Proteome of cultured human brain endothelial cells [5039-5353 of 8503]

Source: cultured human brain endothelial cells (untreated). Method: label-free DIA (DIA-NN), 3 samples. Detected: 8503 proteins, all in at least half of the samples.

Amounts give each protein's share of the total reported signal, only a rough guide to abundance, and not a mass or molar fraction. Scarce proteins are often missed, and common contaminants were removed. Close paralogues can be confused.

5039. RSPRY1 (RING finger and SPRY domain-containing protein 1); 11 ppm
5040. CYHR1 (Cysteine and histidine-rich protein 1); 11 ppm
5041. CLCN3 (H(+)/Cl(-) exchange transporter 3); 11 ppm
5042. NMI (N-myc-interactor); 11 ppm
5043. FBLN2 (Fibulin-2); 11 ppm
5044. RUSF1 (RUS family member 1); 11 ppm
5045. ITPKB (Inositol-trisphosphate 3-kinase B); 11 ppm
5046. SPDL1 (Protein Spindly); 11 ppm
5047. DENND3 (DENN domain-containing protein 3); 11 ppm
5048. ELK3 (ETS domain-containing protein Elk-3); 11 ppm
5049. SMG5 (Nonsense-mediated mRNA decay factor SMG5); 11 ppm
5050. RIN2 (Ras and Rab interactor 2); 11 ppm
5051. SCD5 (Stearoyl-CoA desaturase 5); 11 ppm
5052. BBX (HMG box transcription factor BBX); 11 ppm
5053. COL6A3 (Collagen alpha-3(VI) chain); 11 ppm
5054. TBC1D2 (TBC1 domain family member 2A); 11 ppm
5055. PARP14 (Protein mono-ADP-ribosyltransferase PARP14); 11 ppm
5056. APOBEC3C (DNA dC->dU-editing enzyme APOBEC-3C); 11 ppm
5057. VPS52 (Vacuolar protein sorting-associated protein 52 homolog); 11 ppm
5058. MRTFB (Myocardin-related transcription factor B); 11 ppm
5059. METTL14 (N(6)-adenosine-methyltransferase non-catalytic subunit METTL14); 11 ppm
5060. IFT22 (Intraflagellar transport protein 22 homolog); 11 ppm
5061. POLR2K (DNA-directed RNA polymerases I, II, and III subunit RPABC4); 11 ppm
5062. AGTRAP (Type-1 angiotensin II receptor-associated protein); 11 ppm
5063. AKAP1 (A-kinase anchor protein 1, mitochondrial); 11 ppm
5064. INTS12 (Integrator complex subunit 12); 11 ppm
5065. SYNJ1 (Synaptojanin-1); 11 ppm
5066. MCEE (Methylmalonyl-CoA epimerase, mitochondrial); 11 ppm
5067. ELAPOR2 (Endosome/lysosome-associated apoptosis and autophagy regulator family member 2); 11 ppm
5068. OSBPL5 (Oxysterol-binding protein-related protein 5); 11 ppm
5069. MTFP1 (Mitochondrial fission process protein 1); 11 ppm
5070. LPGAT1 (Acyl-CoA:lysophosphatidylglycerol acyltransferase 1); 11 ppm
5071. ZCCHC17 (Zinc finger CCHC domain-containing protein 17); 11 ppm
5072. CLEC16A (Protein CLEC16A); 11 ppm
5073. PDRG1 (p53 and DNA damage-regulated protein 1); 11 ppm
5074. LTBP4 (Latent-transforming growth factor beta-binding protein 4); 11 ppm
5075. ANLN (Anillin); 11 ppm
5076. MRPL32 (Large ribosomal subunit protein bL32m); 11 ppm
5077. OARD1 (ADP-ribose glycohydrolase OARD1); 11 ppm
5078. VMA22 (Vacuolar ATPase assembly protein VMA22); 11 ppm
5079. SLC7A6 (Y+L amino acid transporter 2); 11 ppm
5080. TOX2 (TOX high mobility group box family member 2); 11 ppm
5081. REEP3 (Receptor expression-enhancing protein 3); 11 ppm
5082. LIMD2 (LIM domain-containing protein 2); 11 ppm
5083. VPS37C (Vacuolar protein sorting-associated protein 37C); 11 ppm
5084. TARBP2 (RISC-loading complex subunit TARBP2); 11 ppm
5085. PDCD2L (Programmed cell death protein 2-like); 11 ppm
5086. UNG (Uracil-DNA glycosylase); 11 ppm
5087. MALSU1 (Mitochondrial assembly of ribosomal large subunit protein 1); 11 ppm
5088. TMEM128 (Transmembrane protein 128); 11 ppm
5089. TRIM16 (Tripartite motif-containing protein 16); 11 ppm
5090. TTI2 (TELO2-interacting protein 2); 11 ppm
5091. TMEM209 (Transmembrane protein 209); 11 ppm
5092. TMEM41B (Transmembrane protein 41B); 11 ppm
5093. COL3A1 (Collagen alpha-1(III) chain); 11 ppm
5094. PC (Pyruvate carboxylase, mitochondrial); 11 ppm
5095. RCE1 (CAAX prenyl protease 2); 11 ppm
5096. TAMALIN (Protein TAMALIN); 11 ppm
5097. WAPL (Wings apart-like protein homolog); 11 ppm
5098. LENG8 (Leukocyte receptor cluster member 8); 11 ppm
5099. CYP20A1 (Cytochrome P450 20A1); 11 ppm
5100. MAP3K5 (Mitogen-activated protein kinase kinase kinase 5); 11 ppm
5101. RIOK2 (Serine/threonine-protein kinase RIO2); 11 ppm
5102. BOK (Bcl-2-related ovarian killer protein); 11 ppm
5103. COX15 (Heme A synthase COX15); 11 ppm
5104. ADGRG1 (Adhesion G-protein coupled receptor G1); 11 ppm
5105. ABHD5 (1-acylglycerol-3-phosphate O-acyltransferase ABHD5); 11 ppm
5106. RBM15B (Putative RNA-binding protein 15B); 11 ppm
5107. GEMIN7 (Gem-associated protein 7); 11 ppm
5108. BACE2 (Beta-secretase 2); 11 ppm
5109. MYO5C (Unconventional myosin-Vc); 11 ppm
5110. THEM4 (Acyl-coenzyme A thioesterase THEM4); 11 ppm
5111. FASTKD2 (FAST kinase domain-containing protein 2, mitochondrial); 11 ppm
5112. PTPRG (Receptor-type tyrosine-protein phosphatase gamma); 11 ppm
5113. MED14 (Mediator of RNA polymerase II transcription subunit 14); 11 ppm
5114. VASH1 (Tubulinyl-Tyr carboxypeptidase 1); 11 ppm
5115. PRKCD (Protein kinase C delta type); 11 ppm
5116. TAF9/TAF9B (Transcription initiation factor TFIID subunit 9); 11 ppm
5117. IFI35 (Interferon-induced 35 kDa protein); 11 ppm
5118. ALG12 (Dol-P-Man:Man(7)GlcNAc(2)-PP-Dol alpha-1,6-mannosyltransferase); 11 ppm
5119. LHFPL2 (LHFPL tetraspan subfamily member 2 protein); 11 ppm
5120. BTN2A1 (Butyrophilin subfamily 2 member A1); 11 ppm
5121. IQGAP3 (Ras GTPase-activating-like protein IQGAP3); 11 ppm
5122. RTN4IP1 (NAD(P)H oxidoreductase RTN4IP1, mitochondrial); 11 ppm
5123. RALBP1 (RalA-binding protein 1); 11 ppm
5124. EIF2AK3 (Eukaryotic translation initiation factor 2-alpha kinase 3); 11 ppm
5125. PALS1 (Protein PALS1); 11 ppm
5126. GNB1L (Guanine nucleotide-binding protein subunit beta-like protein 1); 11 ppm
5127. SSH3 (Protein phosphatase Slingshot homolog 3); 11 ppm
5128. DHX33 (ATP-dependent RNA helicase DHX33); 11 ppm
5129. CDC42EP4 (Cdc42 effector protein 4); 11 ppm
5130. ATG9A (Autophagy-related protein 9A); 11 ppm
5131. SERINC3 (Serine incorporator 3); 11 ppm
5132. LRIF1 (Ligand-dependent nuclear receptor-interacting factor 1); 11 ppm
5133. HABP4 (Intracellular hyaluronan-binding protein 4); 11 ppm
5134. WIZ (Protein Wiz); 11 ppm
5135. APTX (Aprataxin); 11 ppm
5136. ARIH2 (E3 ubiquitin-protein ligase ARIH2); 11 ppm
5137. AP4S1 (AP-4 complex subunit sigma-1); 11 ppm
5138. FAM43A (Protein FAM43A); 11 ppm
5139. GDAP2 (Ganglioside-induced differentiation-associated protein 2); 11 ppm
5140. KIF2C (Kinesin-like protein KIF2C); 11 ppm
5141. NF1 (Neurofibromin); 11 ppm
5142. BAIAP2 (BAR/IMD domain-containing adapter protein 2); 11 ppm
5143. RNF121 (E3 ubiquitin ligase RNF121); 11 ppm
5144. CD82 (CD82 antigen); 11 ppm
5145. WDR54 (WD repeat-containing protein 54); 11 ppm
5146. TPX2 (Targeting protein for Xklp2); 11 ppm
5147. CCDC181 (Coiled-coil domain-containing protein 181); 11 ppm
5148. NUDT1 (Oxidized purine nucleoside triphosphate hydrolase); 11 ppm
5149. ZNF687 (Zinc finger protein 687); 11 ppm
5150. CTNNBIP1 (Beta-catenin-interacting protein 1); 11 ppm
5151. GRAMD1A (Protein Aster-A); 11 ppm
5152. PGAP6 (Post-GPI attachment to proteins factor 6); 11 ppm
5153. SLC7A11 (Cystine/glutamate transporter); 11 ppm
5154. SLC39A14 (Metal cation symporter ZIP14); 11 ppm
5155. RAB43 (Ras-related protein Rab-43); 11 ppm
5156. MRPL33 (Large ribosomal subunit protein bL33m); 11 ppm
5157. SLC4A7 (Sodium bicarbonate cotransporter 3); 11 ppm
5158. RREB1 (Ras-responsive element-binding protein 1); 11 ppm
5159. KANK2 (KN motif and ankyrin repeat domain-containing protein 2); 11 ppm
5160. AHR (Aryl hydrocarbon receptor); 11 ppm
5161. MNAT1 (CDK-activating kinase assembly factor MAT1); 11 ppm
5162. SESN2 (Sestrin-2); 11 ppm
5163. CAPN7 (Calpain-7); 11 ppm
5164. ZFYVE16 (Zinc finger FYVE domain-containing protein 16); 11 ppm
5165. ZMYM3 (Zinc finger MYM-type protein 3); 11 ppm
5166. MTFR1L (Mitochondrial fission regulator 1-like); 11 ppm
5167. NBN (Nibrin); 11 ppm
5168. STXBP5 (Syntaxin-binding protein 5); 11 ppm
5169. SLIT2 (Slit homolog 2 protein); 11 ppm
5170. CEP55 (Centrosomal protein of 55 kDa); 11 ppm
5171. CCNA2 (Cyclin-A2); 11 ppm
5172. RAB22A (Ras-related protein Rab-22A); 11 ppm
5173. MGME1 (Mitochondrial genome maintenance exonuclease 1); 11 ppm
5174. GALNT4 (Polypeptide N-acetylgalactosaminyltransferase 4); 11 ppm
5175. UBL7 (Ubiquitin-like protein 7); 11 ppm
5176. NHSL1 (NHS-like protein 1); 11 ppm
5177. TRAPPC12 (Trafficking protein particle complex subunit 12); 11 ppm
5178. SYNE1 (Nesprin-1); 11 ppm
5179. RALGAPA2 (Ral GTPase-activating protein subunit alpha-2); 11 ppm
5180. NADK2 (NAD kinase 2, mitochondrial); 11 ppm
5181. GINS3 (DNA replication complex GINS protein PSF3); 11 ppm
5182. TRIM56 (E3 ubiquitin-protein ligase TRIM56); 11 ppm
5183. APBB2 (Amyloid beta precursor protein binding family B member 2); 11 ppm
5184. RMND5A (E3 ubiquitin-protein transferase RMND5A); 11 ppm
5185. ADAMTS7 (A disintegrin and metalloproteinase with thrombospondin motifs 7); 11 ppm
5186. SOX18 (Transcription factor SOX-18); 11 ppm
5187. TRIM32 (E3 ubiquitin-protein ligase TRIM32); 11 ppm
5188. RCOR1 (REST corepressor 1); 11 ppm
5189. AKT3 (RAC-gamma serine/threonine-protein kinase); 11 ppm
5190. TRAF2 (TNF receptor-associated factor 2); 11 ppm
5191. CEP85 (Centrosomal protein of 85 kDa); 11 ppm
5192. ABCD1 (ATP-binding cassette sub-family D member 1); 11 ppm
5193. BST1 (ADP-ribosyl cyclase/cyclic ADP-ribose hydrolase 2); 11 ppm
5194. CERCAM (Inactive glycosyltransferase 25 family member 3); 11 ppm
5195. CORO1A (Coronin-1A); 11 ppm
5196. MAPKAPK2 (MAP kinase-activated protein kinase 2); 11 ppm
5197. ATPAF1 (ATP synthase mitochondrial F1 complex assembly factor 1); 11 ppm
5198. IRAK1 (Interleukin-1 receptor-associated kinase 1); 11 ppm
5199. DNAJC16 (DnaJ homolog subfamily C member 16); 11 ppm
5200. UXT (Protein UXT); 11 ppm
5201. HGSNAT (Heparan-alpha-glucosaminide N-acetyltransferase); 11 ppm
5202. MIOS (GATOR2 complex protein MIOS); 11 ppm
5203. UNC119B (Protein unc-119 homolog B); 11 ppm
5204. TMEM63B (Mechanosensitive cation channel TMEM63B); 11 ppm
5205. CASKIN2 (Caskin-2); 11 ppm
5206. FRMD4A (FERM domain-containing protein 4A); 11 ppm
5207. FN3K (Fructosamine-3-kinase); 10 ppm
5208. ARFIP2 (Arfaptin-2); 10 ppm
5209. PLK1 (Serine/threonine-protein kinase PLK1); 10 ppm
5210. ANKRD52 (Serine/threonine-protein phosphatase 6 regulatory ankyrin repeat subunit C); 10 ppm
5211. CD68 (Macrosialin); 10 ppm
5212. ESF1 (ESF1 homolog); 10 ppm
5213. NEK6 (Serine/threonine-protein kinase Nek6); 10 ppm
5214. CCM2L (Cerebral cavernous malformations 2 protein-like); 10 ppm
5215. BTD (Biotinidase); 10 ppm
5216. TRAPPC6B (Trafficking protein particle complex subunit 6B); 10 ppm
5217. TIMM21 (Mitochondrial import inner membrane translocase subunit Tim21); 10 ppm
5218. SLC6A6 (Sodium- and chloride-dependent taurine transporter); 10 ppm
5219. MIF4GD (MIF4G domain-containing protein); 10 ppm
5220. CYBA (Cytochrome b-245 light chain); 10 ppm
5221. SLC38A2 (Sodium-coupled neutral amino acid symporter 2); 10 ppm
5222. HDAC6 (Protein deacetylase HDAC6); 10 ppm
5223. RBM6 (RNA-binding protein 6); 10 ppm
5224. TNFAIP3 (Tumor necrosis factor alpha-induced protein 3); 10 ppm
5225. SCRN3 (Secernin-3); 10 ppm
5226. FAM174B (Membrane protein FAM174B); 10 ppm
5227. ANTXR2 (Anthrax toxin receptor 2); 10 ppm
5228. NAXD (ATP-dependent (S)-NAD(P)H-hydrate dehydratase); 10 ppm
5229. TTC7B (Tetratricopeptide repeat protein 7B); 10 ppm
5230. ATG4A (Cysteine protease ATG4A); 10 ppm
5231. MAST4 (Microtubule-associated serine/threonine-protein kinase 4); 10 ppm
5232. PIK3R1 (Phosphatidylinositol 3-kinase regulatory subunit alpha); 10 ppm
5233. WDR45B (WD repeat domain phosphoinositide-interacting protein 3); 10 ppm
5234. TEP1 (Telomerase protein component 1); 10 ppm
5235. HMGN5 (High mobility group nucleosome-binding domain-containing protein 5); 10 ppm
5236. ZC2HC1A (Zinc finger C2HC domain-containing protein 1A); 10 ppm
5237. PHRF1 (PHD and RING finger domain-containing protein 1); 10 ppm
5238. HAUS5 (HAUS augmin-like complex subunit 5); 10 ppm
5239. PCDH10 (Protocadherin-10); 10 ppm
5240. CYP27A1 (Sterol 26-hydroxylase, mitochondrial); 10 ppm
5241. PDPK1 (3-phosphoinositide-dependent protein kinase 1); 10 ppm
5242. BCAS3 (BCAS3 microtubule associated cell migration factor); 10 ppm
5243. PLEKHF1 (Pleckstrin homology domain-containing family F member 1); 10 ppm
5244. ODR4 (Protein odr-4 homolog); 10 ppm
5245. BSCL2 (Seipin); 10 ppm
5246. BOLA1 (BolA-like protein 1); 10 ppm
5247. CDKN2C (Cyclin-dependent kinase 4 inhibitor C); 10 ppm
5248. TTC19 (Tetratricopeptide repeat protein 19, mitochondrial); 10 ppm
5249. P3H2 (Prolyl 3-hydroxylase 2); 10 ppm
5250. ANKRD13A (Ankyrin repeat domain-containing protein 13A); 10 ppm
5251. CCDC9B (Coiled-coil domain-containing protein 9B); 10 ppm
5252. CC2D1B (Coiled-coil and C2 domain-containing protein 1B); 10 ppm
5253. SEPTIN4 (Septin-4); 10 ppm
5254. CROT (Peroxisomal carnitine O-octanoyltransferase); 10 ppm
5255. UBP1 (Upstream-binding protein 1); 10 ppm
5256. GFM2 (Ribosome-releasing factor 2, mitochondrial); 10 ppm
5257. RGS3 (Regulator of G-protein signaling 3); 10 ppm
5258. PLEKHM2 (Pleckstrin homology domain-containing family M member 2); 10 ppm
5259. GPATCH8 (G patch domain-containing protein 8); 10 ppm
5260. SLC12A7 (Solute carrier family 12 member 7); 10 ppm
5261. ATAT1 (Alpha-tubulin N-acetyltransferase 1); 10 ppm
5262. TARS2 (Threonine--tRNA ligase, mitochondrial); 10 ppm
5263. URI1 (Unconventional prefoldin RPB5 interactor 1); 10 ppm
5264. DPYD (Dihydropyrimidine dehydrogenase [NADP(+)]); 10 ppm
5265. WARS2 (Tryptophan--tRNA ligase, mitochondrial); 10 ppm
5266. TERF2 (Telomeric repeat-binding factor 2); 10 ppm
5267. EMC9 (ER membrane protein complex subunit 9); 10 ppm
5268. SELENOM (Selenoprotein M); 10 ppm
5269. CENPB (Major centromere autoantigen B); 10 ppm
5270. THADA (tRNA (32-2'-O)-methyltransferase regulator THADA); 10 ppm
5271. MET (Hepatocyte growth factor receptor); 10 ppm
5272. PTEN (Phosphatidylinositol 3,4,5-trisphosphate 3-phosphatase and dual-specificity protein phosphatase PTEN); 10 ppm
5273. RFLNB (Refilin-B); 10 ppm
5274. ELP4 (Elongator complex protein 4); 10 ppm
5275. MFN1 (Mitofusin-1); 10 ppm
5276. PI4KB (Phosphatidylinositol 4-kinase beta); 10 ppm
5277. INTS6L/INTS6 (Integrator complex subunit 6-like); 10 ppm
5278. TTC14 (Tetratricopeptide repeat protein 14); 10 ppm
5279. NDUFAF5 (Arginine-hydroxylase NDUFAF5, mitochondrial); 10 ppm
5280. PEAK1 (Inactive tyrosine-protein kinase PEAK1); 10 ppm
5281. SDSL (Serine dehydratase-like); 10 ppm
5282. F8A1 (40-kDa huntingtin-associated protein); 10 ppm
5283. FBXO3 (F-box only protein 3); 10 ppm
5284. MAPK12 (Mitogen-activated protein kinase 12); 10 ppm
5285. PUS10 (tRNA pseudouridine synthase Pus10); 10 ppm
5286. INO80E (INO80 complex subunit E); 10 ppm
5287. MZT1 (Mitotic-spindle organizing protein 1); 10 ppm
5288. MSANTD2 (Myb/SANT-like DNA-binding domain-containing protein 2); 10 ppm
5289. WDTC1 (WD and tetratricopeptide repeats protein 1); 10 ppm
5290. BPTF (Nucleosome-remodeling factor subunit BPTF); 10 ppm
5291. MANBA (Beta-mannosidase); 10 ppm
5292. DERL2 (Derlin-2); 10 ppm
5293. LPIN1 (Phosphatidate phosphatase LPIN1); 10 ppm
5294. UNC13D (Protein unc-13 homolog D); 10 ppm
5295. KIF11 (Kinesin-like protein KIF11); 10 ppm
5296. WDR91 (WD repeat-containing protein 91); 10 ppm
5297. ZFP36L1 (mRNA decay activator protein ZFP36L1); 10 ppm
5298. NUB1 (NEDD8 ultimate buster 1); 10 ppm
5299. RLIG1 (RNA ligase 1); 10 ppm
5300. EARS2 (Nondiscriminating glutamyl-tRNA synthetase EARS2, mitochondrial); 10 ppm
5301. TMEM63A (Mechanosensitive cation channel TMEM63A); 10 ppm
5302. NCOA3 (Nuclear receptor coactivator 3); 10 ppm
5303. SURF1 (Surfeit locus protein 1); 10 ppm
5304. GALM (Galactose mutarotase); 10 ppm
5305. NME4 (Nucleoside diphosphate kinase, mitochondrial); 10 ppm
5306. KANK1 (KN motif and ankyrin repeat domain-containing protein 1); 10 ppm
5307. PLEKHG2 (Pleckstrin homology domain-containing family G member 2); 10 ppm
5308. HIF1AN (Hypoxia-inducible factor 1-alpha inhibitor); 10 ppm
5309. RAB27B/RAB27A (Ras-related protein Rab-27B); 10 ppm
5310. USP27X/USP22 (Ubiquitin carboxyl-terminal hydrolase 27); 10 ppm
5311. MAP3K20 (Mitogen-activated protein kinase kinase kinase 20); 10 ppm
5312. ARMCX2 (Armadillo repeat-containing X-linked protein 2); 10 ppm
5313. TMEM179B (Transmembrane protein 179B); 10 ppm
5314. RIF1 (Telomere-associated protein RIF1); 10 ppm
5315. HAUS6 (HAUS augmin-like complex subunit 6); 10 ppm
5316. USP11 (Ubiquitin carboxyl-terminal hydrolase 11); 10 ppm
5317. DTNB/DTNA (Dystrobrevin beta); 10 ppm
5318. DUS2 (tRNA-dihydrouridine(20) synthase [NAD(P)+]-like); 10 ppm
5319. FLT4 (Vascular endothelial growth factor receptor 3); 10 ppm
5320. SIL1 (Nucleotide exchange factor SIL1); 10 ppm
5321. DHRSX (Polyprenol dehydrogenase); 9.9 ppm
5322. APH1A (Gamma-secretase subunit APH-1A); 9.9 ppm
5323. ZFAND6 (AN1-type zinc finger protein 6); 9.9 ppm
5324. CHD8 (Chromodomain-helicase-DNA-binding protein 8); 9.9 ppm
5325. TDRKH (Tudor and KH domain-containing protein); 9.9 ppm
5326. TRPT1 (tRNA 2'-phosphotransferase 1); 9.9 ppm
5327. PPIAL4C/PPIAL4G (Peptidyl-prolyl cis-trans isomerase A-like 4C); 9.9 ppm
5328. WDR45 (WD repeat domain phosphoinositide-interacting protein 4); 9.9 ppm
5329. MDC1 (Mediator of DNA damage checkpoint protein 1); 9.9 ppm
5330. AP3M2 (AP-3 complex subunit mu-2); 9.9 ppm
5331. MB21D2 (Nucleotidyltransferase MB21D2); 9.9 ppm
5332. FAM210A (Protein FAM210A); 9.9 ppm
5333. FSAF1 (40S small subunit processome assembly factor 1); 9.9 ppm
5334. SLC25A19 (Mitochondrial thiamine pyrophosphate carrier); 9.9 ppm
5335. TRAFD1 (TRAF-type zinc finger domain-containing protein 1); 9.9 ppm
5336. NCOR1 (Nuclear receptor corepressor 1); 9.9 ppm
5337. TRAPPC2/TRAPPC2B (Trafficking protein particle complex subunit 2); 9.9 ppm
5338. TACSTD2 (Tumor-associated calcium signal transducer 2); 9.9 ppm
5339. MOSPD2 (Motile sperm domain-containing protein 2); 9.9 ppm
5340. MED8 (Mediator of RNA polymerase II transcription subunit 8); 9.9 ppm
5341. ATF6 (Cyclic AMP-dependent transcription factor ATF-6 alpha); 9.9 ppm
5342. SNX7 (Sorting nexin-7); 9.9 ppm
5343. SIRPB1/SIRPA (Signal-regulatory protein beta-1); 9.8 ppm
5344. PRPF39 (Pre-mRNA-processing factor 39); 9.8 ppm
5345. USP16 (Ubiquitin carboxyl-terminal hydrolase 16); 9.8 ppm
5346. ELAVL2 (ELAV-like protein 2); 9.8 ppm
5347. MORF4L2 (Mortality factor 4-like protein 2); 9.8 ppm
5348. RAPGEF2 (Rap guanine nucleotide exchange factor 2); 9.8 ppm
5349. WASF1 (Actin-binding protein WASF1); 9.8 ppm
5350. TMCO3 (Transmembrane and coiled-coil domain-containing protein 3); 9.8 ppm
5351. KCNAB2 (Voltage-gated potassium channel subunit beta-2); 9.8 ppm
5352. CDK16 (Cyclin-dependent kinase 16); 9.8 ppm
5353. RAB2B (Ras-related protein Rab-2B); 9.8 ppm